## BEL1-like homeodomain protein 1 (BLH1), Arabidopsis thaliana

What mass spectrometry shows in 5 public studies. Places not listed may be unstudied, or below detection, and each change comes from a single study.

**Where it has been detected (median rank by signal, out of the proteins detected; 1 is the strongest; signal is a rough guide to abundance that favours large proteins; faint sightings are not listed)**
whole plant; rank 2800 of 10000 (1 study)
seedling; rank 3400 of 5800 (1 study)

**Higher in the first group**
pNHP1 line vs wild type [leaves of 28-day-old Arabidopsis thaliana plants]: 1.8× (n=3)
pNHP2 line vs wild type [leaves of 28-day-old Arabidopsis thaliana plants]: 1.9× (n=3)

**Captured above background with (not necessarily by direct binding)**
RGA-TurboID pull-down vs GFP-TurboID control [streptavidin pull-downs from Arabidopsis thaliana seedlings expressing RGA-TurboID vs streptavidin pull-downs from Arabidopsis thaliana seedlings expressing GFP-TurboID]: quantified only in RGA-TurboID (n=3)
CHR4 pull-down vs YFP alone [GFP-trap pull-downs from nuclei of Arabidopsis thaliana shoot tissue]: 48× (n=3)